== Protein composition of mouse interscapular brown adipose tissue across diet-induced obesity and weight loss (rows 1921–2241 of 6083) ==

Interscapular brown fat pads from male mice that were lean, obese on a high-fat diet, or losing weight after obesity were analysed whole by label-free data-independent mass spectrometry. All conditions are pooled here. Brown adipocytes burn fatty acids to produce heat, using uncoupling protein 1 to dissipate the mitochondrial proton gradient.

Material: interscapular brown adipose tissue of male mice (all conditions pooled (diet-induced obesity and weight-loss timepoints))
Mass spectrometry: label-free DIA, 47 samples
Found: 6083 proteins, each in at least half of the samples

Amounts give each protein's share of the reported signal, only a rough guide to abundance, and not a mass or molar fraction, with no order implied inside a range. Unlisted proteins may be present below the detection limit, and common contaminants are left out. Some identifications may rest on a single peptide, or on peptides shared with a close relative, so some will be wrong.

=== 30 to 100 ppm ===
gene	description
Aarsd1	Alanyl-tRNA editing protein Aarsd1
Abhd15	Protein ABHD15
Abhd16a	Phosphatidylserine lipase ABHD16A
Acp5	Tartrate-resistant acid phosphatase type 5
Acta1	Actin, alpha skeletal muscle
Akr1b7	Aldo-keto reductase family 1 member B7
Alox8	Polyunsaturated fatty acid lipoxygenase ALOX8
Amph	Amphiphysin
Ap2a1	AP-2 complex subunit alpha-1
Ap3b1	AP-3 complex subunit beta-1
Apoc1	Apolipoprotein C-I
Aqp7	Aquaporin-7
Arhgdib	Rho GDP-dissociation inhibitor 2
Arl1	ADP-ribosylation factor-like protein 1
Arl3	ADP-ribosylation factor-like protein 3
Arl6ip5	PRA1 family protein 3
Armc10	Armadillo repeat-containing protein 10
Arsa	Arylsulfatase A
Arxes1/Arxes2	Adipocyte-related X-chromosome expressed sequence 1
Atl1	Atlastin-1
Bag6	Large proline-rich protein BAG6
Bin1	Myc box-dependent-interacting protein 1
Blmh	Bleomycin hydrolase
Bst2	Bone marrow stromal antigen 2
C4b	Complement C4-B
Camk2d	Calcium/calmodulin-dependent protein kinase type II subunit delta
Cbr3	Carbonyl reductase [NADPH] 3
Ccdc51	Mitochondrial potassium channel
Ccdc90b	Coiled-coil domain-containing protein 90B, mitochondrial
Cd151	CD151 antigen
Celf6/Celf4	CUGBP Elav-like family member 6
Cers2	Ceramide synthase 2
Chchd7	Coiled-coil-helix-coiled-coil-helix domain-containing protein 7
Chp1	Calcineurin B homologous protein 1
Cisd2	CDGSH iron-sulfur domain-containing protein 2
Ckmt2	Creatine kinase S-type, mitochondrial
Clip2	CAP-Gly domain-containing linker protein 2
Cmc2	COX assembly mitochondrial protein 2 homolog
Cmya5	Cardiomyopathy-associated protein 5
Cnp	2',3'-cyclic-nucleotide 3'-phosphodiesterase
Col18a1	Collagen alpha-1(XVIII) chain
Copg2	Coatomer subunit gamma-2
Copz1	Coatomer subunit zeta-1
Coro1c	Coronin-1C
Coro7	Coronin-7
Cr1l	Complement component receptor 1-like protein
Csnk2a2	Casein kinase II subunit alpha'
Csnk2b	Casein kinase II subunit beta
Ctbp1	C-terminal-binding protein 1
Ctnnb1	Catenin beta-1
Ctnnd1	Catenin delta-1
Cttn	Src substrate cortactin
Cutc	Copper homeostasis protein cutC homolog
Cyb5r1	NADH-cytochrome b5 reductase 1
Dcaf8	DDB1- and CUL4-associated factor 8
Dmac2l	ATP synthase subunit s, mitochondrial
Dmtn	Dematin
Dnajc19	Mitochondrial import inner membrane translocase subunit TIM14
Dusp23	Dual specificity protein phosphatase 23
Dync1i2	Cytoplasmic dynein 1 intermediate chain 2
Echdc2	Enoyl-CoA hydratase domain-containing protein 2, mitochondrial
Ehd4	EH domain-containing protein 4
Emc10	ER membrane protein complex subunit 10
Entpd1	Ectonucleoside triphosphate diphosphohydrolase 1
Entpd5	Ectonucleoside triphosphate diphosphohydrolase 5
Epb41	Protein 4.1
Eps15	Epidermal growth factor receptor substrate 15
Exoc3l1	Exocyst complex component 3-like protein
F11r	Junctional adhesion molecule A
F2	Prothrombin
Fbl	rRNA 2'-O-methyltransferase fibrillarin
Fkbp8	Peptidyl-prolyl cis-trans isomerase FKBP8
Fkbp9	Peptidyl-prolyl cis-trans isomerase FKBP9
Flot1	Flotillin-1
Fmc1	Protein FMC1 homolog
Fubp1	Far upstream element-binding protein 1
Fxr2	RNA-binding protein FXR2
Gba1	Lysosomal acid glucosylceramidase
Gfer	FAD-linked sulfhydryl oxidase ALR
Gfus	GDP-L-fucose synthase
Gja1	Gap junction alpha-1 protein
Gnai1	Guanine nucleotide-binding protein G(i) subunit alpha-1
Gnb1	Guanine nucleotide-binding protein G(I)/G(S)/G(T) subunit beta-1
Gpat4	Glycerol-3-phosphate acyltransferase 4
Gspt1	Eukaryotic peptide chain release factor GTP-binding subunit ERF3A
H2-Q10	H-2 class I histocompatibility antigen, Q10 alpha chain
H2bc26/H2bu2	Histone H2B type 3-B
Hacd3	Very-long-chain (3R)-3-hydroxyacyl-CoA dehydratase 3
Hdac1	Histone deacetylase 1
Hm13	Signal peptide peptidase
Impdh1	Inosine-5'-monophosphate dehydrogenase 1
Iqgap2	Ras GTPase-activating-like protein IQGAP2
Isyna1	Inositol-3-phosphate synthase 1
Itih1	Inter-alpha-trypsin inhibitor heavy chain H1
Itih5	Inter-alpha-trypsin inhibitor heavy chain H5
Itprid2	Protein ITPRID2
Kpna3	Importin subunit alpha-4
Kpna6	Importin subunit alpha-7
Lamtor2	Ragulator complex protein LAMTOR2
Lbr	Delta(14)-sterol reductase LBR
Lpp	Lipoma-preferred partner homolog
Lsm3	U6 snRNA-associated Sm-like protein LSm3
Lyplal1	Lysophospholipase-like protein 1
Map1lc3b	Microtubule-associated protein 1 light chain 3 beta
Map2k2	Dual specificity mitogen-activated protein kinase kinase 2
Mcrip2	MAPK regulated corepressor interacting protein 2
Metap2	Methionine aminopeptidase 2
Mfap4	Microfibril-associated glycoprotein 4
Mien1	Migration and invasion enhancer 1
Mob1b/Mob1a	MOB kinase activator 1B
Mpi	Mannose-6-phosphate isomerase
Mpst	3-mercaptopyruvate sulfurtransferase
Mrpl10	Large ribosomal subunit protein uL10m
Mrpl27	Large ribosomal subunit protein bL27m
Mrpl41	Large ribosomal subunit protein mL41
Mrpl52	Large ribosomal subunit protein mL52
Mtap	S-methyl-5'-thioadenosine phosphorylase
Mtatp6	ATP synthase F(0) complex subunit a
Mtfr1l	Mitochondrial fission regulator 1-like
Mtor	Serine/threonine-protein kinase mTOR
Mydgf	Myeloid-derived growth factor
Myg1	MYG1 exonuclease
Myo1b	Unconventional myosin-Ib
Naa50	N-alpha-acetyltransferase 50
Naga	Alpha-N-acetylgalactosaminidase
Nckap1	Nck-associated protein 1
Nherf2	Na(+)/H(+) exchange regulatory cofactor NHE-RF2
Nmnat3	Nicotinamide/nicotinic acid mononucleotide adenylyltransferase 3
Nudt2	Bis(5'-nucleosyl)-tetraphosphatase [asymmetrical]
Nudt4	Diphosphoinositol polyphosphate phosphohydrolase 2
Nudt8	Mitochondrial coenzyme A diphosphatase NUDT8
Nup93	Nuclear pore complex protein Nup93
Ormdl3	ORM1-like protein 3
Osbpl10	Oxysterol-binding protein-related protein 10
Osbpl9	Oxysterol-binding protein-related protein 9
Oxnad1	Oxidoreductase NAD-binding domain-containing protein 1
P01644	Ig kappa chain V-V region HP R16.7
P01796	Ig heavy chain V-III region A4
Pdlim5	PDZ and LIM domain protein 5
Pepd	Xaa-Pro dipeptidase
Pfdn5	Prefoldin subunit 5
Pfdn6	Prefoldin subunit 6
Pfkfb1	6-phosphofructo-2-kinase/fructose-2,6-bisphosphatase 1
Pgm2	Phosphopentomutase
Phgdh	D-3-phosphoglycerate dehydrogenase
Pin1	Peptidyl-prolyl cis-trans isomerase NIMA-interacting 1
Pitpnb	Phosphatidylinositol transfer protein beta isoform
Plcd1	1-phosphatidylinositol 4,5-bisphosphate phosphodiesterase delta-1
Pltp	Phospholipid transfer protein
Pmvk	Phosphomevalonate kinase
Polr3d	DNA-directed RNA polymerase III subunit RPC4
Pon2	Serum paraoxonase/arylesterase 2
Ppox	Protoporphyrinogen oxidase
Ppp1r2	Protein phosphatase inhibitor 2
Ppp2r5e	Serine/threonine-protein phosphatase 2A 56 kDa regulatory subunit epsilon isoform
Ppp3r1	Calcineurin subunit B type 1
Prmt1	Protein arginine N-methyltransferase 1
Prodh	Proline dehydrogenase 1, mitochondrial
Prph	Peripherin
Prps1	Ribose-phosphate pyrophosphokinase 1
Ptk2	Focal adhesion kinase 1
Ptpmt1	Phosphatidylglycerophosphatase and protein-tyrosine phosphatase 1
Ptpn1	Tyrosine-protein phosphatase non-receptor type 1
Q8WUR0	Protein C19orf12 homolog
Rab12	Ras-related protein Rab-12
Rabgef1	Rab5 GDP/GTP exchange factor
Rbm8a	RNA-binding protein 8A
Rdh11	Retinol dehydrogenase 11
Rnps1	RNA-binding protein with serine-rich domain 1
Rps6ka3	Ribosomal protein S6 kinase alpha-3
RtcA	RNA 3'-terminal phosphate cyclase
Rtel1	Regulator of telomere elongation helicase 1
Ruvbl1	RuvB-like 1
Sar1a	Small COPII coat GTPase SAR1A
Sec23b	Protein transport protein Sec23B
Sec61g	Protein transport protein Sec61 subunit gamma
Selenot	Thioredoxin reductase-like selenoprotein T
Sephs2	Selenide, water dikinase 2
Septin6	Septin-6
Septin8	Septin-8
Serpina3n	Serine protease inhibitor A3N
Serpinf2	Alpha-2-antiplasmin
Set	Protein SET
Setd3	Actin-histidine N-methyltransferase
Sgce	Epsilon-sarcoglycan
Sh3glb2	Endophilin-B2
Sh3kbp1	SH3 domain-containing kinase-binding protein 1
Shmt2	Serine hydroxymethyltransferase, mitochondrial
Sirt2	NAD-dependent protein deacetylase sirtuin-2
Sirt3	NAD-dependent protein deacetylase sirtuin-3
Sirt5	NAD-dependent protein deacylase sirtuin-5, mitochondrial
Slc25a13	Electrogenic aspartate/glutamate antiporter SLC25A13, mitochondrial
Slc25a44	Solute carrier family 25 member 44
Snrnp70	U1 small nuclear ribonucleoprotein 70 kDa
Snrpd1	Small nuclear ribonucleoprotein Sm D1
Snrpf	Small nuclear ribonucleoprotein F
Snta1	Alpha-1-syntrophin
Snx5	Sorting nexin-5
Srp54	Signal recognition particle subunit SRP54
Ssr1	Translocon-associated protein subunit alpha
Stt3a	Dolichyl-diphosphooligosaccharide--protein glycosyltransferase subunit STT3A
Syap1	Synapse-associated protein 1
Syngr2	Synaptogyrin-2
Tacc1	Transforming acidic coiled-coil-containing protein 1
Tapbpl	Tapasin-related protein
Tars2	Threonine--tRNA ligase, mitochondrial
Tbc1d9b	TBC1 domain family member 9B
Tecpr1	Tectonin beta-propeller repeat-containing protein 1
Tefm	Transcription elongation factor, mitochondrial
Tiprl	TIP41-like protein
Tlcd1	TLC domain-containing protein 1
Tm9sf4	Transmembrane 9 superfamily member 4
Tmem120a	Transmembrane protein 120A
Tmem120b	Transmembrane protein 120B
Tmem177	Transmembrane protein 177
Tmprss2	Transmembrane protease serine 2
Tnpo3	Transportin-3
Tom1l2	TOM1-like protein 2
Ttll12	Tubulin--tyrosine ligase-like protein 12
Tubal3	Tubulin alpha chain-like 3
Txndc17	Thioredoxin domain-containing protein 17
Uba2	SUMO-activating enzyme subunit 2
Ube2k	Ubiquitin-conjugating enzyme E2 K
Ube2v2	Ubiquitin-conjugating enzyme E2 variant 2
Ubr4	E3 ubiquitin-protein ligase UBR4
Ubxn4	UBX domain-containing protein 4
Ufd1	Ubiquitin recognition factor in ER-associated degradation protein 1
Upf1	Regulator of nonsense transcripts 1
Usp10	Ubiquitin carboxyl-terminal hydrolase 10
Usp9x	Ubiquitin carboxyl-terminal hydrolase 9X
Vma21	Vacuolar ATPase assembly integral membrane protein Vma21
Vta1	Vacuolar protein sorting-associated protein VTA1 homolog
Wbp2	WW domain-binding protein 2
Xpnpep1	Xaa-Pro aminopeptidase 1
Xpnpep3	Xaa-Pro aminopeptidase 3
Ykt6	Synaptobrevin homolog YKT6

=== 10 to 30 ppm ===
gene	protein_name
Actl6a	Actin-like protein 6A
Adprh	ADP-ribosylhydrolase ARH1
Adrb3	Beta-3 adrenergic receptor
Agmo	Alkylglycerol monooxygenase
Ago2	Protein argonaute-2
Ahsg	Alpha-2-HS-glycoprotein
Ampd1	AMP deaminase 1
Anpep	Aminopeptidase N
Appl1	DCC-interacting protein 13-alpha
Arf6	ADP-ribosylation factor 6
Atg7	Ubiquitin-like modifier-activating enzyme ATG7
Atp13a1	Endoplasmic reticulum transmembrane helix translocase
Bnip1	Vesicle transport protein SEC20
Bola3	BolA-like protein 3
Btd	Biotinidase
Bzw2	eIF5-mimic protein 1
Ccdc47	PAT complex subunit CCDC47
Cdc42bpb	Serine/threonine-protein kinase MRCK beta
Col4a4	Collagen alpha-4(IV) chain
Cotl1	Coactosin-like protein
Cox15	Heme A synthase COX15
Cryl1	Lambda-crystallin homolog
Ctsf	Cathepsin F
Cul4a	Cullin-4A
Cygb	Cytoglobin
Dek	Protein DEK
Erp44	Endoplasmic reticulum resident protein 44
Fxr1	RNA-binding protein FXR1
Gcn1	Stalled ribosome sensor GCN1
Gsk3a	Glycogen synthase kinase-3 alpha
Guf1	Translation factor Guf1, mitochondrial
Hnmt	Histamine N-methyltransferase
Ina	Alpha-internexin
Inpp1	Inositol polyphosphate 1-phosphatase
Itih4	Inter alpha-trypsin inhibitor, heavy chain 4
Lmf1	Lipase maturation factor 1
Mal2	Protein MAL2
Mapk14	Mitogen-activated protein kinase 14
Mapt	Microtubule-associated protein tau
Mid1ip1	Mid1-interacting protein 1
Mrpl20	Large ribosomal subunit protein bL20m
Mrps6	Small ribosomal subunit protein bS6m
Mterf2	Transcription termination factor 2, mitochondrial
Mtg1	Mitochondrial ribosome-associated GTPase 1
Myom1	Myomesin-1
Myoz1	Myozenin-1
Nae1	NEDD8-activating enzyme E1 regulatory subunit
Nefh	Neurofilament heavy polypeptide
Nit1	Deaminated glutathione amidase
Nudt12	NAD-capped RNA hydrolase NUDT12
Nudt19	Acyl-coenzyme A diphosphatase NUDT19
Osbp	Oxysterol-binding protein 1
Pde3b	cGMP-inhibited 3',5'-cyclic phosphodiesterase 3B
Phyh	Phytanoyl-CoA dioxygenase, peroxisomal
Ppp2r1b	Serine/threonine-protein phosphatase 2A 65 kDa regulatory subunit A beta isoform
Pycr2	Pyrroline-5-carboxylate reductase 2
Rad23a	UV excision repair protein RAD23 homolog A
Raly	RNA-binding protein Raly
Rangap1	Ran GTPase-activating protein 1
Rcc1	Regulator of chromosome condensation
Ripk1	Receptor-interacting serine/threonine-protein kinase 1
Rpe	Ribulose-phosphate 3-epimerase
Rras2	Ras-related protein R-Ras2
S100a4	Protein S100-A4
Scrn3	Secernin-3
Sec13	Protein SEC13 homolog
Serpina3m	Serine protease inhibitor A3M
Sh2b2	SH2B adapter protein 2
Slc22a3	Solute carrier family 22 member 3
Slc25a12	Electrogenic aspartate/glutamate antiporter SLC25A12, mitochondrial
Sod3	Extracellular superoxide dismutase [Cu-Zn]
Srp14	Signal recognition particle 14 kDa protein
Stat3	Signal transducer and activator of transcription 3
Stx4	Syntaxin-4
Tbc1d13	TBC1 domain family member 13
Tmem69	Transmembrane protein 69
Tollip	Toll-interacting protein
Tspan18	Tetraspanin-18
Uchl1	Ubiquitin carboxyl-terminal hydrolase isozyme L1
Unc119b	Protein unc-119 homolog B
Vps45	Vacuolar protein sorting-associated protein 45
Vps4b	Vacuolar protein sorting-associated protein 4B
Vti1b	Vesicle transport through interaction with t-SNAREs homolog 1B
Wasf2	Actin-binding protein WASF2
Zwint	Outer kinetochore KNL1 complex subunit ZWINT